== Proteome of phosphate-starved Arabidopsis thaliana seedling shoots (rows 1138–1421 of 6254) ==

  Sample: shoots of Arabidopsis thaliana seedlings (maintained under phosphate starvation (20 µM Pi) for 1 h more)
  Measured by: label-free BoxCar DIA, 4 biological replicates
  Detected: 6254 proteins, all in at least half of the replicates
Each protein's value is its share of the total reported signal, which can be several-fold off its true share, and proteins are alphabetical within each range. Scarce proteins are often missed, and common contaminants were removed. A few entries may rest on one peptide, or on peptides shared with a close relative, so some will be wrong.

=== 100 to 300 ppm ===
symbol,accession,protein
AAC3,O49447,"ADP,ATP carrier protein 3, mitochondrial"
ACA11,Q9M2L4,"Putative calcium-transporting ATPase 11, plasma membrane-type"
ACCT1,Q9FIK7,Acetyl-CoA acetyltransferase 1
AGAL3,Q8VXZ7,Alpha-galactosidase 3
AGO4,Q9ZVD5,Protein argonaute 4
ALDH3I1,Q8W033,"Aldehyde dehydrogenase family 3 member I1, chloroplastic"
AOX1A,Q39219,"Ubiquinol oxidase 1a, mitochondrial"
ASA2,P32069,"Anthranilate synthase alpha subunit 2, chloroplastic"
ASNAP2,Q9SPE6,Alpha-soluble NSF attachment protein 2
AT1G05240.1,AT1G05240.1,
At1g13410,AT1G13410,Tetratricopeptide repeat (TPR)-like superfamily protein
At1g29670,Q9C7N4,GDSL esterase/lipase At1g29670
At1g33810,AT1G33810,Uncharacterized protein
At1g48460,AT1G48460,Uncharacterized protein
At1g54220,Q5M729,"Dihydrolipoyllysine-residue acetyltransferase component 3 of pyruvate dehydrogenase complex, mitochondrial"
AT1G74910.1,AT1G74910.1,
At1g77840,Q9S825,Probable eukaryotic translation initiation factor 5-2
At2g18110,Q9SI20,Elongation factor 1-delta 2
At2g21390,Q9SJT9,Coatomer subunit alpha-2
AT2G29720.1,AT2G29720.1,
At2g33255,Q8RYE9,Haloacid dehalogenase-like hydrolase domain-containing protein At2g33255
At2g37660,O80934,"Uncharacterized protein At2g37660, chloroplastic"
At2g39080,AT2G39080,Uncharacterized protein At2g39080
At2g40660,AT2G40660,"Nucleic acid-binding, OB-fold-like protein"
At2g44790,O80517,Uclacyanin-2
At3g03270,AT3G03270,(thale cress) hypothetical protein
At3g14220,Q9LJP2,GDSL esterase/lipase At3g14220
At3g22120,AT3G22120,Hydrophobic seed protein domain-containing protein
At3g46100,O82413,"Histidine--tRNA ligase, chloroplastic/mitochondrial"
At4g00090,AT4G00090,AT4g00090/F6N15_8
At4g22485,AT4G22485,Bifunctional inhibitor/lipid-transfer protein/seed storage 2S albumin superfamily protein
At4g22490,AT4G22490,RCc3-like protein
At4g24930,Q9SW33,"Thylakoid lumenal 17.9 kDa protein, chloroplastic"
At4g28440,O49453,Uncharacterized protein At4g28440
At4g36945,AT4G36945,PI-PLC X domain-containing protein At5g67130
At4g39150,AT4G39150,AT4g39150/T22F8_50
At5g06660,AT5G06660,Calcium load-activated calcium channel
AT5G08540.1,AT5G08540.1,
At5g10920,Q9LEU8,"Argininosuccinate lyase, chloroplastic"
At5g11770,Q42577,"NADH dehydrogenase [ubiquinone] iron-sulfur protein 7, mitochondrial"
At5g13980,Q8LPJ3,Probable alpha-mannosidase At5g13980
At5g16040,AT5G16040,At5g16040
At5g16930,AT5G16930,AAA+ ATPase domain-containing protein
At5g19140,AT5G19140,(thale cress) hypothetical protein
At5g38660,AT5G38660,Uncharacterized protein At5g38660
At5g55610,AT5G55610,Isopentenyl-diphosphate delta-isomerase
At5g59250,Q0WWW9,"D-xylose-proton symporter-like 3, chloroplastic"
At5g61240,AT5G61240,Cf-5 disease resistance protein-like
BIG3,Q9LPC5,Brefeldin A-inhibited guanine nucleotide-exchange protein 3
CAD8,Q02972,Cinnamyl alcohol dehydrogenase 8
CAND1,Q8L5Y6,Cullin-associated NEDD8-dissociated protein 1
CARA,Q9LVW7,"Carbamoyl phosphate synthase small chain, chloroplastic"
CCT5,O04450,T-complex protein 1 subunit epsilon
CLPD,P42762,"Chaperone protein ClpD, chloroplastic"
CLPP6,Q9SAA2,"ATP-dependent Clp protease proteolytic subunit 6, chloroplastic"
CP29A,Q43349,"29 kDa ribonucleoprotein, chloroplastic"
CYP71B28,Q9SAE3,Cytochrome P450 71B28
CYP81D1,Q9FG65,Cytochrome P450 81D1
CYP81F4,Q9SZU1,Cytochrome P450 81F4
CYS4,Q84WT8,Cysteine proteinase inhibitor 4
DEGP1,O22609,"Protease Do-like 1, chloroplastic"
DEGP8,Q9LU10,"Protease Do-like 8, chloroplastic"
DIR21/DIR17,Q9SS03,Dirigent protein 21
DRT101,P57750,Phosphoacetylglucosamine mutase
ECI2,O23299,"Enoyl-CoA delta isomerase 2, peroxisomal"
EDD1,Q8L785,"Glycine--tRNA ligase, chloroplastic/mitochondrial 2"
FAD-OXR,Q9SUC6,Berberine bridge enzyme-like 22
FLA9,Q9ZWA8,Fasciclin-like arabinogalactan protein 9
FSD2,Q9LU64,"Superoxide dismutase [Fe] 2, chloroplastic"
FTSH5,Q9FH02,"ATP-dependent zinc metalloprotease FTSH 5, chloroplastic"
GDH3,Q9LQL0,"Glycine cleavage system H protein 3, mitochondrial"
GER2,Q9LMU0,Putative GDP-L-fucose synthase 2
GLB1,Q9ZST4,Nitrogen regulatory protein P-II homolog
GRF7,Q96300,14-3-3-like protein GF14 nu
GSTF7,Q9SRY5,Glutathione S-transferase F7
GWD1,Q9SAC6,"Alpha-glucan water dikinase 1, chloroplastic"
GWD3,Q6ZY51,"Phosphoglucan, water dikinase, chloroplastic"
HEXO1,A7WM73,Beta-hexosaminidase 1
HEXO3,Q8L7S6,Beta-hexosaminidase 3
HHL1,Q8LDL0,"Protein HHL1, chloroplastic"
HIR4,Q9FHM7,Hypersensitive-induced response protein 4
HOL2,O80562,Probable thiol methyltransferase 1
IDH1,Q8LFC0,"Isocitrate dehydrogenase [NAD] regulatory subunit 1, mitochondrial"
ISPH,Q94B35,"4-hydroxy-3-methylbut-2-enyl diphosphate reductase, chloroplastic"
KDSA2,Q6NQL4,2-dehydro-3-deoxyphosphooctonate aldolase 2
LPD1,A8MS68,"Dihydrolipoyl dehydrogenase 1, chloroplastic"
NAD-ME1,Q9SIU0,"NAD-dependent malic enzyme 1, mitochondrial"
ndhH,P56753,"NAD(P)H-quinone oxidoreductase subunit H, chloroplastic"
NOF1,Q8H1E7,Protein NUCLEOLAR FACTOR 1
NUDT15,Q8GYB1,"Nudix hydrolase 15, mitochondrial"
OSCA3.1,Q9C8G5,Hyperosmolality-gated Ca2+ permeable channel 3.1
OST3B,Q9SYB5,Probable dolichyl-diphosphooligosaccharide--protein glycosyltransferase subunit 3B
OST48,Q944K2,Dolichyl-diphosphooligosaccharide--protein glycosyltransferase 48 kDa subunit
OTC,O50039,"Ornithine transcarbamylase, chloroplastic"
PAE1,O81149,Proteasome subunit alpha type-5-A
PAP1,Q9LMX4,Probable inactive purple acid phosphatase 1
PAP22,Q8S340,Purple acid phosphatase 22
PAP9,Q9M2P7,"Probable plastid-lipid-associated protein 9, chloroplastic"
PBF1,P42742,Proteasome subunit beta type-1
PGRL1A,Q8H112,"PGR5-like protein 1A, chloroplastic"
PIP2-7,P93004,Aquaporin PIP2-7
PMAT2,Q9LRQ8,Phenolic glucoside malonyltransferase 2
PPD5,P82715,"PsbP domain-containing protein 5, chloroplastic"
PSBO1,P23321,"Oxygen-evolving enhancer protein 1-1, chloroplastic"
PTAC2,Q9S7Q2,"Pentatricopeptide repeat-containing protein At1g74850, chloroplastic"
RICE1,Q9SF21,Protein RISC-INTERACTING CLEARING 3'-5' EXORIBONUCLEASE 1
RNJ,Q84W56,Ribonuclease J
RPL1,Q9LY66,Large ribosomal subunit protein uL1c
RPL35A,Q9SF53,Large ribosomal subunit protein uL29z
RPS15A,Q08112,Small ribosomal subunit protein uS19u
rps2,P56797,Small ribosomal subunit protein uS2c
RPS9,Q9XJ27,Small ribosomal subunit protein uS9c
RPT1A,Q9SSB5,26S proteasome regulatory subunit 7 homolog A
RPT5A,Q9SEI2,26S proteasome regulatory subunit 6A homolog A
S-ACP-DES6,Q84VY3,"Stearoyl-[acyl-carrier-protein] 9-desaturase 6, chloroplastic"
SCL5,Q8H125,Scarecrow-like protein 5
SFGH,Q8LAS8,S-formylglutathione hydrolase
SFR2,Q93Y07,"Galactolipid galactosyltransferase SFR2, chloroplastic"
SPP1,Q9C8J4,Probable sucrose-phosphatase 1
SQD2,Q8S4F6,Sulfoquinovosyl transferase SQD2
SSL7,Q9SD04,Protein STRICTOSIDINE SYNTHASE-LIKE 7
STY46,F4JTP5,Serine/threonine-protein kinase STY46
SUFE1,Q84W65,"SufE-like protein 1, chloroplastic/mitochondrial"
SYNO,O48593,"Asparagine--tRNA ligase, chloroplastic/mitochondrial"
SYP121,Q9ZSD4,Syntaxin-121
TBL35,Q8RXQ1,Protein trichome birefringence-like 35
TIC100,Q8LPR8,Protein TIC 100
TIF3A1,Q9LD55,Eukaryotic translation initiation factor 3 subunit A
TMN9,Q9C5N2,Transmembrane 9 superfamily member 9
UBP12,Q9FPT1,Ubiquitin C-terminal hydrolase 12
UGT73C5,Q9ZQ94,UDP-glycosyltransferase 73C5
UGT74C1,Q9SKC1,UDP-glycosyltransferase 74C1
UGT76B1,Q9C768,UDP-glycosyltransferase 76B1
UGT85A1,Q9SK82,UDP-glycosyltransferase 85A1
UGT89C1,Q9LNE6,Flavonol 7-O-rhamnosyltransferase
UKL2,Q9LK34,"Uridine/cytidine kinase UKL1, chloroplastic"
ZDS1,Q38893,"Zeta-carotene desaturase, chloroplastic/chromoplastic"

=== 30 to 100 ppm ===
gene,accession,description
AAE15,Q8W471,"Long-chain-fatty-acid--[acyl-carrier-protein] ligase AEE15, chloroplastic"
ABC1K1,Q8RWG1,"Protein ACTIVITY OF BC1 COMPLEX KINASE 1, chloroplastic"
ABCE2,Q8LPJ4,ABC transporter E family member 2
ABCG22,Q93YS4,ABC transporter G family member 22
ACX2,O65201,"Acyl-coenzyme A oxidase 2, peroxisomal"
AER,Q39172,NADPH-dependent oxidoreductase 2-alkenal reductase
ALDH10A9,Q9STS1,"Aminoaldehyde dehydrogenase ALDH10A9, peroxisomal"
ALDH2B7,Q8S528,"Aldehyde dehydrogenase family 2 member B7, mitochondrial"
AP1M2,O22715,AP-1 complex subunit mu-2
APP1,F4JQH3,Aminopeptidase P1
ARD3,Q8W108,Acireductone dioxygenase 3
At1g02150,Q8LPS6,Pentatricopeptide repeat-containing protein At1g02150
AT1G03220.1,AT1G03220.1,
At1g11360,AT1G11360,UspA domain-containing protein
At1g12230,AT1G12230,transaldolase
At1g14650,Q8RXF1,Probable splicing factor 3A subunit 1
At1g22510,AT1G22510,E3 ubiquitin-protein ligase RNF170
AT1G48860.1,AT1G48860.1,
At1g63010,Q2V4F9,SPX domain-containing membrane protein At1g63010
At1g76010,AT1G76010,Uncharacterized protein At1g76010
At2g05540,AT2G05540,AT2G05540 protein
At2g17695,Q8GXB1,UPF0548 protein At2g17695
At2g21190,AT2G21190,ER lumen protein retaining receptor family protein
At2g34040,AT2G34040,Apoptosis inhibitory protein 5 (API5)
At2g39420,AT2G39420,Putative phospholipase
At2g44870,AT2G44870,Expressed protein
At3g01010,AT3G01010,(thale cress) hypothetical protein
At3g01130,AT3G01130,ATP synthase E chain
At3g01520,Q8LGG8,Universal stress protein A-like protein
At3g04600,Q9SR15,"Tryptophan--tRNA ligase, cytoplasmic"
At3g12180,Q9C7D7,Protein cornichon homolog 1
At3g15590,Q9LRP6,"Pentatricopeptide repeat-containing protein At3g15590, mitochondrial"
At3g22850,AT3G22850,(thale cress) hypothetical protein
At3g25545,AT3G25545,AT3g25550/MWL2_17
At3g26460,AT3G26460,Major latex protein-like
At3g44620,AT3G44620,acid phosphatase
At3g46450,AT3G46450,SEC14 cytosolic factor family protein / phosphoglyceride transfer family protein
At3g59020,F4J738,Importin beta-like SAD2 homolog
AT3G61540.1,AT3G61540.1,
At3g63260,AT3G63260,non-specific serine/threonine protein kinase
At3g63540,P82658,"Thylakoid lumenal 19 kDa protein, chloroplastic"
At4g12090,Q9SZ74,Protein cornichon homolog 5
At4g23590,Q8VYP2,Probable aminotransferase TAT4
AT4G29260.1,AT4G29260.1,
At4g30010,AT4G30010,AT4g30010/F6G3_40
At4g30140,Q9SZW7,GDSL esterase/lipase At4g30140
At4g31140,Q9M088,"Glucan endo-1,3-beta-glucosidase 5"
At4g33120,AT4G33120,Uncharacterized protein
At5g11900,AT5G11900,Translation machinery-associated protein 22
At5g13560,AT5G13560,At5g13560
At5g20400,AT5G20400,(thale cress) hypothetical protein
At5g21950,AT5G21950,Alpha/beta-Hydrolases superfamily protein
At5g22880,Q9FFC0,Histone H2B.10
At5g24460,AT5G24460,Uncharacterized protein
AT5G36210.1,AT5G36210.1,
At5g51830,Q9FLH8,Probable fructokinase-7
At5g54750,AT5G54750,Trafficking protein particle complex subunit
At5g64270,AT5G64270,Nuclear protein-like
ATTI4,Q8RYE7,Defensin-like protein 196
BOB1,Q9LV09,Protein BOBBER 1
CAD5,O49482,Cinnamyl alcohol dehydrogenase 5
CAD7,Q02971,Cinnamyl alcohol dehydrogenase 7
CCT8,Q94K05,T-complex protein 1 subunit theta
CPK3,Q42479,Calcium-dependent protein kinase 3
CRRSP38,Q9LRJ9,Cysteine-rich repeat secretory protein 38
CSY4,P20115,"Citrate synthase 4, mitochondrial"
CYP26-2,F4HTT6,"Peptidyl-prolyl cis-trans isomerase CYP26-2, chloroplastic"
CYP51G1,Q9SAA9,Sterol 14-demethylase
CYP83A1,P48421,Cytochrome P450 83A1
CYP89A2,Q42602,Cytochrome P450 89A2
DJA6,Q9SJZ7,"Chaperone protein dnaJ A6, chloroplastic"
DPE2,Q8RXD9,4-alpha-glucanotransferase DPE2
DRP2A,Q9SE83,Dynamin-2A
E1 ALPHA,P52901,"Pyruvate dehydrogenase E1 component subunit alpha-1, mitochondrial"
EIF(ISO)4E,O04663,Eukaryotic translation initiation factor isoform 4E
FDC2,Q9C7Y4,"Ferredoxin C 2, chloroplastic"
FLA8,O22126,Fasciclin-like arabinogalactan protein 8
FLAP1,Q8RWI0,"FLUCTUATING-LIGHT-ACCLIMATION protein 1, chloroplastic"
FUC95A,Q8L7W8,Alpha-L-fucosidase 2
FZL,Q1KPV0,"Probable transmembrane GTPase FZO-like, chloroplastic"
G6PD5,Q9LK23,"Glucose-6-phosphate 1-dehydrogenase 5, cytoplasmic"
GDI1,Q96254,Guanosine nucleotide diphosphate dissociation inhibitor 1
GPX2,O04922,Probable glutathione peroxidase 2
GRF9,Q96299,14-3-3-like protein GF14 mu
HCF136,O82660,"Photosystem II stability/assembly factor HCF136, chloroplastic"
HMGS,P54873,Hydroxymethylglutaryl-CoA synthase
HSP90-1,P27323,Heat shock protein 90-1
HSP90-2,P55737,Heat shock protein 90-2
HXK1,Q42525,Hexokinase-1
IAR4,Q8H1Y0,"Pyruvate dehydrogenase E1 component subunit alpha-2, mitochondrial"
KING1,Q8LBB2,SNF1-related protein kinase regulatory subunit gamma-1
LAC3,Q56YT0,Laccase-3
LLP,Q9LZF5,Lectin-like protein
MDAR3,Q9SR59,Monodehydroascorbate reductase 3
MDH2,P57106,"Malate dehydrogenase 2, cytoplasmic"
MPT2,Q9M2Z8,"Mitochondrial phosphate carrier protein 2, mitochondrial"
MSRB7,Q8VY86,Peptide methionine sulfoxide reductase B7
NAA15,Q8VZM1,N-terminal acetyltransferase A complex auxiliary subunit NAA15
NANA,Q9LTW4,"Aspartic proteinase NANA, chloroplast"
NSF,Q9M0Y8,Vesicle-fusing ATPase
P4H5,Q24JN5,Prolyl 4-hydroxylase 5
PAB2,Q8L4A7,Proteasome subunit alpha type-2-B
PAP27,Q5MAU8,Probable inactive purple acid phosphatase 27
PAP8,Q941D3,"Probable plastid-lipid-associated protein 8, chloroplastic"
PAS2,Q8VZB2,Very-long-chain (3R)-3-hydroxyacyl-CoA dehydratase PASTICCINO 2
PBB2,Q7DLS1,Proteasome subunit beta type-7-B
PCMP-H35,Q9FIB2,Putative pentatricopeptide repeat-containing protein At5g09950
PFP-BETA2,F4JGR5,Pyrophosphate--fructose 6-phosphate 1-phosphotransferase subunit beta 2
PGDH3,Q9LT69,"D-3-phosphoglycerate dehydrogenase 3, chloroplastic"
PHB6,Q9SIL6,"Prohibitin-6, mitochondrial"
PIP2-1,P43286,Aquaporin PIP2-1
PKP2,Q9FLW9,Plastidial pyruvate kinase 2
PP2AB2,Q39247,Serine/threonine protein phosphatase 2A 55 kDa regulatory subunit B beta isoform
PPA4,Q9LFF9,Soluble inorganic pyrophosphatase 4
PPI1,O23144,Proton pump-interactor 1
PRR2,Q9SVP6,Pinoresinol reductase 2
PSA3,Q9M3C6,"Photosystem I assembly factor PSA3, chloroplastic"
PTEN2A,Q9LT75,"Phosphatidylinositol 3,4,5-trisphosphate 3-phosphatase and protein-tyrosine-phosphatase PTEN2A"
RABD2A,P28188,Ras-related protein RABD2a
RABD2B,Q9FPJ4,Ras-related protein RABD2b
RHM1,Q9SYM5,"Trifunctional UDP-glucose 4,6-dehydratase/UDP-4-keto-6-deoxy-D-glucose 3,5-epimerase/UDP-4-keto-L-rhamnose-reductase RHM1"
RPL13AB,Q9LRX8,Large ribosomal subunit protein uL13y
rpl23-A,P61845,Large ribosomal subunit protein uL23cz/uL23cy
RPL27,Q9FLN4,Large ribosomal subunit protein bL27c
RPL9,P25864,Large ribosomal subunit protein bL9c
RPN6,Q9LP45,26S proteasome non-ATPase regulatory subunit 11 homolog
RPP3B,Q9LVC9,Large ribosomal subunit protein P3y
RPS20,Q9ASV6,Small ribosomal subunit protein bS20c
RPS3AB,Q42262,Small ribosomal subunit protein eS1y
RPS3C,Q9FJA6,Small ribosomal subunit protein uS3x
RPT3,Q9SEI4,26S proteasome regulatory subunit 6B homolog
SBT1.7,O65351,Subtilisin-like protease SBT1.7
SCAMP3,Q9M5P2,Secretory carrier-associated membrane protein 3
SEC5B,F4HWE6,Exocyst complex component SEC5B
SRP14,O04421,Signal recognition particle 14 kDa protein
SSL5,Q9CAZ7,Protein STRICTOSIDINE SYNTHASE-LIKE 5
TGD1,Q8L4R0,"Protein TRIGALACTOSYLDIACYLGLYCEROL 1, chloroplastic"
TIL,Q9FGT8,Temperature-induced lipocalin-1
TOC34,Q38906,"Translocase of chloroplast 34, chloroplastic"
UBC36,Q9FZ48,Ubiquitin-conjugating enzyme E2 36
UBP13,Q84WU2,Ubiquitin C-terminal hydrolase 13
UGT73B1,Q8VZE9,UDP-glycosyltransferase 73B1
USP,Q9C5I1,UDP-sugar pyrophosphorylase
UXS5,Q9SN95,UDP-glucuronic acid decarboxylase 5
VAMP721,Q9ZTW3,Vesicle-associated membrane protein 721
VSP1,O49195,Vegetative storage protein 1
VTI12,Q9SEL5,Vesicle transport v-SNARE 12